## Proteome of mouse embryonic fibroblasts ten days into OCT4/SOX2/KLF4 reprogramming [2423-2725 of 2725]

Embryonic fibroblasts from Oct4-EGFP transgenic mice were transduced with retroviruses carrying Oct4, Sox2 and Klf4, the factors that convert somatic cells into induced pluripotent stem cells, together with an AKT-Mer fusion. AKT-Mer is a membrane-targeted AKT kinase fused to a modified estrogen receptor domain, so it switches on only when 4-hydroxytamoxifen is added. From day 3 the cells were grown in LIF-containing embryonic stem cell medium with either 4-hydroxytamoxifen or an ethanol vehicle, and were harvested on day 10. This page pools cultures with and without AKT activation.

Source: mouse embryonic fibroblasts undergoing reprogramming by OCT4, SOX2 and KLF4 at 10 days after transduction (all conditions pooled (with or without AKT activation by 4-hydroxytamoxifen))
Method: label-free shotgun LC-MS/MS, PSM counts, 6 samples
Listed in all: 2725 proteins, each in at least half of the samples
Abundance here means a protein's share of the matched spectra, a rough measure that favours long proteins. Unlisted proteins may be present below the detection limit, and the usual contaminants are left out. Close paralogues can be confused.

| Gene | Name | Abundance (ppm) | Detected in |
| --- | --- | --- | --- |
| Ncoa5 | Nuclear receptor coactivator 5 | 36 | 4/6 |
| Nsun2 | RNA cytosine C(5)-methyltransferase NSUN2 | 36 | 4/6 |
| Pipox | Peroxisomal sarcosine oxidase | 36 | 4/6 |
| Ca13 | Carbonic anhydrase 13 | 36 | 4/6 |
| Timm23 | Mitochondrial import inner membrane translocase subunit Tim23 | 36 | 4/6 |
| Enpp5 | Ectonucleotide pyrophosphatase/phosphodiesterase family member 5 | 36 | 4/6 |
| Dcun1d1 | DCN1-like protein 1 | 36 | 4/6 |
| Napg | Gamma-soluble NSF attachment protein | 36 | 4/6 |
| Map6 | Microtubule-associated protein 6 | 36 | 3/6 |
| Fhl1 | Four and a half LIM domains protein 1 | 36 | 3/6 |
| Pgam5 | Serine/threonine-protein phosphatase PGAM5, mitochondrial | 36 | 5/6 |
| Srsf10 | Serine/arginine-rich splicing factor 10 | 36 | 5/6 |
| Erlec1 | Endoplasmic reticulum lectin 1 | 36 | 5/6 |
| Chmp6 | Charged multivesicular body protein 6 | 36 | 5/6 |
| Vrk1 | Serine/threonine-protein kinase VRK1 | 36 | 5/6 |
| Bcas2 | Pre-mRNA-splicing factor SPF27 | 36 | 5/6 |
| Lsm3 | U6 snRNA-associated Sm-like protein LSm3 | 36 | 5/6 |
| Synj2bp | Synaptojanin-2-binding protein | 36 | 5/6 |
| Arhgef18 | Rho guanine nucleotide exchange factor 18 | 36 | 5/6 |
| Tomm7 | Mitochondrial import receptor subunit TOM7 homolog | 36 | 5/6 |
| Gid8 | Glucose-induced degradation protein 8 homolog | 36 | 5/6 |
| Itm2b | Integral membrane protein 2B | 36 | 5/6 |
| Entpd5 | Ectonucleoside triphosphate diphosphohydrolase 5 | 36 | 5/6 |
| Gprc5a | Retinoic acid-induced protein 3 | 36 | 3/6 |
| Snap29 | Synaptosomal-associated protein 29 | 36 | 4/6 |
| Sntb2 | Beta-2-syntrophin | 36 | 4/6 |
| Gapvd1 | GTPase-activating protein and VPS9 domain-containing protein 1 | 36 | 4/6 |
| Bcs1l | Mitochondrial chaperone BCS1 | 36 | 4/6 |
| Hgsnat | Heparan-alpha-glucosaminide N-acetyltransferase | 36 | 4/6 |
| Minpp1 | Multiple inositol polyphosphate phosphatase 1 | 36 | 4/6 |
| Isoc1 | Isochorismatase domain-containing protein 1 | 36 | 4/6 |
| Ublcp1 | Ubiquitin-like domain-containing CTD phosphatase 1 | 36 | 4/6 |
| Ftl1 | Ferritin light chain 1 | 36 | 4/6 |
| Mycbp | c-Myc-binding protein | 36 | 4/6 |
| Oasl2 | 2'-5'-oligoadenylate synthase-like protein 2 | 36 | 3/6 |
| Coro1a | Coronin-1A | 28 | 4/6 |
| Pla2g15 | Lysosomal phospholipase A and acyltransferase | 28 | 4/6 |
| Dctn6 | Dynactin subunit 6 | 28 | 4/6 |
| Atrx | Transcriptional regulator ATRX | 28 | 4/6 |
| Itsn1 | Intersectin-1 | 28 | 4/6 |
| Inf2 | Inverted formin-2 | 28 | 3/6 |
| Dpysl5 | Dihydropyrimidinase-related protein 5 | 28 | 3/6 |
| Dnajc11 | DnaJ homolog subfamily C member 11 | 28 | 3/6 |
| Xpo6 | Exportin-6 | 28 | 4/6 |
| Ghitm | Growth hormone-inducible transmembrane protein | 28 | 4/6 |
| Eef2k | Eukaryotic elongation factor 2 kinase | 28 | 3/6 |
| Mogs | Mannosyl-oligosaccharide glucosidase | 28 | 3/6 |
| Ppt2 | Lysosomal thioesterase PPT2 | 28 | 4/6 |
| Cbr4 | 3-oxoacyl-[acyl-carrier-protein] reductase | 28 | 4/6 |
| Nek9 | Serine/threonine-protein kinase Nek9 | 28 | 4/6 |
| Scrn2 | Secernin-2 | 28 | 4/6 |
| Fabp3 | Fatty acid-binding protein, heart | 28 | 4/6 |
| Nop2 | 28S rRNA (cytosine-C(5))-methyltransferase | 28 | 4/6 |
| Lancl1 | Glutathione S-transferase LANCL1 | 28 | 4/6 |
| Tor3a | Torsin-3A | 28 | 4/6 |
| Lonp2 | Lon protease homolog 2, peroxisomal | 28 | 4/6 |
| Mtnd5 | NADH-ubiquinone oxidoreductase chain 5 | 28 | 4/6 |
| Msh2 | DNA mismatch repair protein Msh2 | 28 | 4/6 |
| Svil | Supervillin | 28 | 4/6 |
| Nhlrc2 | NHL repeat-containing protein 2 | 28 | 3/6 |
| Slirp | SRA stem-loop-interacting RNA-binding protein, mitochondrial | 28 | 4/6 |
| Gamt | Guanidinoacetate N-methyltransferase | 28 | 4/6 |
| Rab34 | Ras-related protein Rab-34 | 28 | 4/6 |
| Cep290 | Centrosomal protein of 290 kDa | 28 | 4/6 |
| Aak1 | AP2-associated protein kinase 1 | 28 | 4/6 |
| Rbm15b | Putative RNA-binding protein 15B | 28 | 4/6 |
| Gpd1l | Glycerol-3-phosphate dehydrogenase 1-like protein | 28 | 4/6 |
| Cwc15 | Spliceosome-associated protein CWC15 homolog | 28 | 4/6 |
| Ccdc124 | Coiled-coil domain-containing protein 124 | 28 | 4/6 |
| Echdc1 | Ethylmalonyl-CoA decarboxylase | 28 | 4/6 |
| Irf2bpl | Probable E3 ubiquitin-protein ligase IRF2BPL | 27 | 4/6 |
| Lnpk | Endoplasmic reticulum junction formation protein lunapark | 27 | 4/6 |
| Nup50 | Nuclear pore complex protein Nup50 | 27 | 4/6 |
| Wasl | Actin nucleation-promoting factor WASL | 27 | 4/6 |
| Map1a | Microtubule-associated protein 1A | 27 | 4/6 |
| Apoo | MICOS complex subunit Mic26 | 27 | 4/6 |
| Gpr50 | Melatonin-related receptor | 27 | 3/6 |
| Mical1 | [F-actin]-monooxygenase MICAL1 | 27 | 3/6 |
| Nt5c3b | 7-methylguanosine phosphate-specific 5'-nucleotidase | 27 | 4/6 |
| Prkaa1 | 5'-AMP-activated protein kinase catalytic subunit alpha-1 | 27 | 4/6 |
| Mrps31 | Small ribosomal subunit protein mS31 | 27 | 4/6 |
| Gipc1 | PDZ domain-containing protein GIPC1 | 27 | 4/6 |
| Prkar2b | cAMP-dependent protein kinase type II-beta regulatory subunit | 27 | 4/6 |
| Cep170 | Centrosomal protein of 170 kDa | 27 | 4/6 |
| Ahsa2 | Activator of 90 kDa heat shock protein ATPase homolog 2 | 27 | 4/6 |
| Kif3b | Kinesin-like protein KIF3B | 27 | 4/6 |
| Pnkp | Bifunctional polynucleotide phosphatase/kinase | 27 | 4/6 |
| Srpk2 | SRSF protein kinase 2 | 27 | 4/6 |
| Scara5 | Scavenger receptor class A member 5 | 27 | 4/6 |
| Pmm1 | Phosphomannomutase 1 | 27 | 4/6 |
| Derl1 | Derlin-1 | 27 | 4/6 |
| Npepl1 | Probable aminopeptidase NPEPL1 | 27 | 4/6 |
| Tom1 | Target of Myb1 membrane trafficking protein | 27 | 4/6 |
| Ndufb11 | NADH dehydrogenase [ubiquinone] 1 beta subcomplex subunit 11, mitochondrial | 27 | 4/6 |
| Gga2 | ADP-ribosylation factor-binding protein GGA2 | 27 | 4/6 |
| Ripk1 | Receptor-interacting serine/threonine-protein kinase 1 | 27 | 3/6 |
| Suox | Sulfite oxidase, mitochondrial | 27 | 4/6 |
| Mtatp6 | ATP synthase F(0) complex subunit a | 27 | 4/6 |
| Lpcat3 | Lysophospholipid acyltransferase 5 | 27 | 4/6 |
| Atxn2 | Ataxin-2 | 27 | 4/6 |
| Adgre5 | Adhesion G protein-coupled receptor E5 | 27 | 3/6 |
| Tgfb1i1 | Transforming growth factor beta-1-induced transcript 1 protein | 27 | 3/6 |
| Pou5f1 | POU domain, class 5, transcription factor 1 | 27 | 3/6 |
| Arglu1 | Arginine and glutamate-rich protein 1 | 27 | 4/6 |
| Kct2 | Keratinocyte-associated transmembrane protein 2 | 27 | 4/6 |
| Rpa3 | Replication protein A 14 kDa subunit | 27 | 4/6 |
| Plgrkt | Plasminogen receptor (KT) | 27 | 4/6 |
| Nek7 | Serine/threonine-protein kinase Nek7 | 27 | 4/6 |
| Cwc27 | Spliceosome-associated protein CWC27 homolog | 27 | 4/6 |
| Ebna1bp2 | Probable rRNA-processing protein EBP2 | 27 | 4/6 |
| Ampd2 | AMP deaminase 2 | 27 | 4/6 |
| Eps15 | Epidermal growth factor receptor substrate 15 | 27 | 4/6 |
| Smad4 | Mothers against decapentaplegic homolog 4 | 27 | 4/6 |
| Anapc4 | Anaphase-promoting complex subunit 4 | 27 | 4/6 |
| Acp2 | Lysosomal acid phosphatase | 27 | 4/6 |
| Nradd | Death domain-containing membrane protein NRADD | 27 | 4/6 |
| Ndufb9 | NADH dehydrogenase [ubiquinone] 1 beta subcomplex subunit 9 | 27 | 4/6 |
| Txlna | Alpha-taxilin | 27 | 4/6 |
| Plekha6 | Pleckstrin homology domain-containing family A member 6 | 27 | 4/6 |
| Snx27 | Sorting nexin-27 | 27 | 4/6 |
| Sdcbp | Syntenin-1 | 27 | 4/6 |
| Abcc1 | Multidrug resistance-associated protein 1 | 27 | 3/6 |
| Lbh | Protein LBH | 27 | 4/6 |
| Ndrg3 | Protein NDRG3 | 27 | 4/6 |
| Trio | Triple functional domain protein | 27 | 4/6 |
| Drap1 | Dr1-associated corepressor | 27 | 4/6 |
| Tcerg1 | Transcription elongation regulator 1 | 27 | 3/6 |
| Pdlim4 | PDZ and LIM domain protein 4 | 27 | 3/6 |
| Dhx58 | ATP-dependent RNA helicase DHX58 | 27 | 3/6 |
| Ube2o | (E3-independent) E2 ubiquitin-conjugating enzyme UBE2O | 27 | 3/6 |
| Agps | Alkyldihydroxyacetonephosphate synthase, peroxisomal | 27 | 3/6 |
| Mob4 | MOB-like protein phocein | 27 | 3/6 |
| Ablim1 | Actin-binding LIM protein 1 | 27 | 3/6 |
| Hmcn2 | Hemicentin-2 | 27 | 4/6 |
| Ndufb7 | NADH dehydrogenase [ubiquinone] 1 beta subcomplex subunit 7 | 27 | 4/6 |
| Ggcx | Vitamin K-dependent gamma-carboxylase | 27 | 4/6 |
| Nolc1 | Nucleolar and coiled-body phosphoprotein 1 | 27 | 4/6 |
| Ppp4r1 | Serine/threonine-protein phosphatase 4 regulatory subunit 1 | 27 | 4/6 |
| Raver1 | Ribonucleoprotein PTB-binding 1 | 27 | 4/6 |
| Scoc | Short coiled-coil protein | 27 | 4/6 |
| Supt5h | Transcription elongation factor SPT5 | 27 | 3/6 |
| Rabep2 | Rab GTPase-binding effector protein 2 | 27 | 3/6 |
| Sun2 | SUN domain-containing protein 2 | 27 | 3/6 |
| Sgcd | Delta-sarcoglycan | 27 | 3/6 |
| Tom1l2 | TOM1-like protein 2 | 27 | 4/6 |
| Dag1 | Dystroglycan 1 | 27 | 4/6 |
| Ube4b | Ubiquitin conjugation factor E4 B | 27 | 4/6 |
| Mboat7 | Membrane-bound acylglycerophosphatidylinositol O-acyltransferase MBOAT7 | 27 | 4/6 |
| Lamb2 | Laminin subunit beta-2 | 27 | 4/6 |
| Vps51 | Vacuolar protein sorting-associated protein 51 homolog | 27 | 4/6 |
| Ptpn6 | Tyrosine-protein phosphatase non-receptor type 6 | 27 | 4/6 |
| Sh3pxd2b | SH3 and PX domain-containing protein 2B | 27 | 4/6 |
| Stxbp2 | Syntaxin-binding protein 2 | 27 | 4/6 |
| Commd3 | COMM domain-containing protein 3 | 27 | 4/6 |
| Chmp7 | Charged multivesicular body protein 7 | 27 | 4/6 |
| Grwd1 | Glutamate-rich WD repeat-containing protein 1 | 27 | 4/6 |
| Gstk1 | Glutathione S-transferase kappa 1 | 27 | 4/6 |
| Mras | Ras-related protein M-Ras | 27 | 4/6 |
| Swi5 | DNA repair protein SWI5 homolog | 27 | 4/6 |
| Itch | E3 ubiquitin-protein ligase Itchy | 27 | 4/6 |
| Ddx50 | ATP-dependent RNA helicase DDX50 | 27 | 4/6 |
| Sumf2 | Inactive C-alpha-formylglycine-generating enzyme 2 | 27 | 4/6 |
| Kdelr1 | ER lumen protein-retaining receptor 1 | 27 | 4/6 |
| Prrx1 | Paired mesoderm homeobox protein 1 | 27 | 4/6 |
| Acox3 | Peroxisomal acyl-coenzyme A oxidase 3 | 27 | 4/6 |
| Ddx18 | ATP-dependent RNA helicase DDX18 | 27 | 4/6 |
| Psmg2 | Proteasome assembly chaperone 2 | 27 | 4/6 |
| Osbpl8 | Oxysterol-binding protein-related protein 8 | 27 | 4/6 |
| Alad | Delta-aminolevulinic acid dehydratase | 27 | 4/6 |
| Palmd | Palmdelphin | 27 | 3/6 |
| Tap2 | Antigen peptide transporter 2 | 27 | 3/6 |
| Prpf3 | U4/U6 small nuclear ribonucleoprotein Prp3 | 27 | 3/6 |
| Pum3 | Pumilio homolog 3 | 27 | 3/6 |
| Sostdc1 | Sclerostin domain-containing protein 1 | 27 | 3/6 |
| Trmt5 | tRNA (guanine(37)-N(1))-methyltransferase | 27 | 3/6 |
| Pex14 | Peroxisomal membrane protein PEX14 | 27 | 3/6 |
| Lgmn | Legumain | 27 | 3/6 |
| Slc27a4 | Long-chain fatty acid transport protein 4 | 27 | 3/6 |
| Tigar | Fructose-2,6-bisphosphatase TIGAR | 27 | 3/6 |
| Usp15 | Ubiquitin carboxyl-terminal hydrolase 15 | 27 | 3/6 |
| Dennd4c | DENN domain-containing protein 4C | 27 | 3/6 |
| Odr4 | Protein odr-4 homolog | 19 | 3/6 |
| Rimoc1 | RAB7A-interacting MON1-CCZ1 complex subunit 1 | 19 | 3/6 |
| Atp5me | ATP synthase F(0) complex subunit e, mitochondrial | 19 | 3/6 |
| Nub1 | NEDD8 ultimate buster 1 | 19 | 3/6 |
| Cog7 | Conserved oligomeric Golgi complex subunit 7 | 19 | 3/6 |
| Znf207 | BUB3-interacting and GLEBS motif-containing protein ZNF207 | 19 | 3/6 |
| Dnah8 | Dynein axonemal heavy chain 8 | 19 | 3/6 |
| Tfrc | Transferrin receptor protein 1 | 19 | 3/6 |
| Ubxn4 | UBX domain-containing protein 4 | 19 | 3/6 |
| Gch1 | GTP cyclohydrolase 1 | 19 | 3/6 |
| Hccs | Holocytochrome c-type synthase | 19 | 3/6 |
| Rrp12 | RRP12-like protein | 19 | 3/6 |
| Zng1 | Zinc-regulated GTPase metalloprotein activator 1 | 19 | 3/6 |
| Prpsap2 | Phosphoribosyl pyrophosphate synthase-associated protein 2 | 19 | 3/6 |
| Dnaaf5 | Dynein axonemal assembly factor 5 | 19 | 3/6 |
| Fkbp14 | Peptidyl-prolyl cis-trans isomerase FKBP14 | 19 | 3/6 |
| Exosc7 | Exosome complex exonuclease RRP42 | 19 | 3/6 |
| Lclat1 | Lysocardiolipin acyltransferase 1 | 19 | 3/6 |
| Shroom2 | Protein Shroom2 | 18 | 3/6 |
| Mrps22 | Small ribosomal subunit protein mS22 | 18 | 3/6 |
| Mgp | Matrix Gla protein | 18 | 3/6 |
| Rnf2 | E3 ubiquitin-protein ligase RING2 | 18 | 3/6 |
| Trip6 | Thyroid receptor-interacting protein 6 | 18 | 3/6 |
| Fkbp5 | Peptidyl-prolyl cis-trans isomerase FKBP5 | 18 | 3/6 |
| Hdgfl2 | Hepatoma-derived growth factor-related protein 2 | 18 | 3/6 |
| Commd5 | COMM domain-containing protein 5 | 18 | 3/6 |
| Ppp4r3a | Serine/threonine-protein phosphatase 4 regulatory subunit 3A | 18 | 3/6 |
| Ppp1r21 | Protein phosphatase 1 regulatory subunit 21 | 18 | 3/6 |
| Emc4 | ER membrane protein complex subunit 4 | 18 | 3/6 |
| Brd4 | Bromodomain-containing protein 4 | 18 | 3/6 |
| Eny2 | Transcription and mRNA export factor ENY2 | 18 | 3/6 |
| Poglut2 | Protein O-glucosyltransferase 2 | 18 | 3/6 |
| Tpbg | Trophoblast glycoprotein | 18 | 3/6 |
| Snw1 | SNW domain-containing protein 1 | 18 | 3/6 |
| Ikbkb | Inhibitor of nuclear factor kappa-B kinase subunit beta | 18 | 3/6 |
| Ubl5 | Ubiquitin-like protein 5 | 18 | 3/6 |
| Gosr2 | Golgi SNAP receptor complex member 2 | 18 | 3/6 |
| Osbpl3 | Oxysterol-binding protein-related protein 3 | 18 | 3/6 |
| Osbpl10 | Oxysterol-binding protein-related protein 10 | 18 | 3/6 |
| Enpp1 | Ectonucleotide pyrophosphatase/phosphodiesterase family member 1 | 18 | 3/6 |
| Sorbs1 | Sorbin and SH3 domain-containing protein 1 | 18 | 3/6 |
| Gmpr | GMP reductase 1 | 18 | 3/6 |
| S100a16 | Protein S100-A16 | 18 | 3/6 |
| Ppp5c | Serine/threonine-protein phosphatase 5 | 18 | 3/6 |
| Aldh16a1 | Aldehyde dehydrogenase family 16 member A1 | 18 | 3/6 |
| Golt1b | Vesicle transport protein GOT1B | 18 | 3/6 |
| Gphn | Gephyrin | 18 | 3/6 |
| Myo5a | Unconventional myosin-Va | 18 | 3/6 |
| Mien1 | Migration and invasion enhancer 1 | 18 | 3/6 |
| App | Amyloid-beta precursor protein | 18 | 3/6 |
| Wdr11 | WD repeat-containing protein 11 | 18 | 3/6 |
| Nxf1 | Nuclear RNA export factor 1 | 18 | 3/6 |
| Sh3pxd2a | SH3 and PX domain-containing protein 2A | 18 | 3/6 |
| Far1 | Fatty acyl-CoA reductase 1 | 18 | 3/6 |
| Vps37a | Vacuolar protein sorting-associated protein 37A | 18 | 3/6 |
| Anapc2 | Anaphase-promoting complex subunit 2 | 18 | 3/6 |
| Ipo11 | Importin-11 | 18 | 3/6 |
| Ik | Protein Red | 18 | 3/6 |
| Oxr1 | Oxidation resistance protein 1 | 18 | 3/6 |
| Ranbp9 | Ran-binding protein 9 | 18 | 3/6 |
| Rnmt | mRNA cap guanine-N(7) methyltransferase | 18 | 3/6 |
| Fth1 | Ferritin heavy chain | 18 | 3/6 |
| Rfc2 | Replication factor C subunit 2 | 18 | 3/6 |
| Ppox | Protoporphyrinogen oxidase | 18 | 3/6 |
| Fahd1 | Oxaloacetate tautomerase FAHD1, mitochondrial | 18 | 3/6 |
| Spag7 | Sperm-associated antigen 7 | 18 | 3/6 |
| Pofut2 | GDP-fucose protein O-fucosyltransferase 2 | 18 | 3/6 |
| Gulp1 | PTB domain-containing engulfment adapter protein 1 | 18 | 3/6 |
| Iap | IgE-binding protein | 18 | 3/6 |
| Tbcc | Tubulin-specific chaperone C | 18 | 3/6 |
| Glyr1 | Cytokine-like nuclear factor N-PAC | 18 | 3/6 |
| Msrb3 | Methionine-R-sulfoxide reductase B3, mitochondrial | 18 | 3/6 |
| Cnnm4 | Metal transporter CNNM4 | 18 | 3/6 |
| Slc4a7 | Sodium bicarbonate cotransporter 3 | 18 | 3/6 |
| Enpp3 | Ectonucleotide pyrophosphatase/phosphodiesterase family member 3 | 18 | 3/6 |
| Abraxas2 | BRISC complex subunit Abraxas 2 | 18 | 3/6 |
| Ngly1 | Peptide-N(4)-(N-acetyl-beta-glucosaminyl)asparagine amidase | 18 | 3/6 |
| Xrn1 | 5'-3' exoribonuclease 1 | 18 | 3/6 |
| Prpf6 | Pre-mRNA-processing factor 6 | 18 | 3/6 |
| Grsf1 | G-rich sequence factor 1 | 18 | 3/6 |
| Kgd4 | Alpha-ketoglutarate dehydrogenase component 4 | 18 | 3/6 |
| Phf11 | PHD finger protein 11 | 18 | 3/6 |
| As3mt | Arsenite methyltransferase | 18 | 3/6 |
| Ptges2 | Prostaglandin E synthase 2 | 18 | 3/6 |
| Slc2a3 | Solute carrier family 2, facilitated glucose transporter member 3 | 18 | 3/6 |
| Bmp2k | BMP-2-inducible protein kinase | 18 | 3/6 |
| Scara3 | Scavenger receptor class A member 3 | 18 | 3/6 |
| Srgap2 | SLIT-ROBO Rho GTPase-activating protein 2 | 18 | 3/6 |
| Trim32 | E3 ubiquitin-protein ligase TRIM32 | 18 | 3/6 |
| Zw10 | Centromere/kinetochore protein zw10 homolog | 18 | 3/6 |
| Myo1d | Unconventional myosin-Id | 18 | 3/6 |
| Pex5 | Peroxisomal targeting signal 1 receptor | 18 | 3/6 |
| Cds2 | Phosphatidate cytidylyltransferase 2 | 18 | 3/6 |
| Cers5 | Ceramide synthase 5 | 18 | 3/6 |
| Ubr2 | E3 ubiquitin-protein ligase UBR2 | 18 | 3/6 |
| Lztfl1 | Leucine zipper transcription factor-like protein 1 | 18 | 3/6 |
| Ankrd17 | Ankyrin repeat domain-containing protein 17 | 18 | 3/6 |
| Smc1b | Structural maintenance of chromosomes protein 1B | 18 | 3/6 |
| Dr1 | Protein Dr1 | 18 | 3/6 |
| Epn1 | Epsin-1 | 18 | 3/6 |
| Fuom | Fucose mutarotase | 18 | 3/6 |
| Kif15 | Kinesin-like protein KIF15 | 18 | 3/6 |
| Exoc2 | Exocyst complex component 2 | 18 | 3/6 |
| Lmf2 | Lipase maturation factor 2 | 18 | 3/6 |
| Tbc1d1 | TBC1 domain family member 1 | 18 | 3/6 |
| Akr1e2 | 1,5-anhydro-D-fructose reductase | 18 | 3/6 |
| Trappc5 | Trafficking protein particle complex subunit 5 | 18 | 3/6 |
| Slc12a9 | Solute carrier family 12 member 9 | 18 | 3/6 |
| Araf | Serine/threonine-protein kinase A-Raf | 18 | 3/6 |
| L3hypdh | Trans-L-3-hydroxyproline dehydratase | 18 | 3/6 |
| Tmem109 | Voltage-gated monoatomic cation channel TMEM109 | 18 | 3/6 |
| Arfip2 | Arfaptin-2 | 18 | 3/6 |
| Fto | Alpha-ketoglutarate-dependent dioxygenase FTO | 18 | 3/6 |
| Ufsp2 | Ufm1-specific protease 2 | 18 | 3/6 |
| Yipf3 | Protein YIPF3 | 18 | 3/6 |
| Xpot | Exportin-T | 18 | 3/6 |
| Nck1 | SH2/SH3 adapter protein Nck1 | 18 | 3/6 |
| Reep3 | Receptor expression-enhancing protein 3 | 18 | 3/6 |
| Tkfc | Triokinase/FMN cyclase | 18 | 3/6 |
| Akap8 | A-kinase anchor protein 8 | 18 | 3/6 |
| Tmem115 | Transmembrane protein 115 | 18 | 3/6 |
| Commd8 | COMM domain-containing protein 8 | 18 | 3/6 |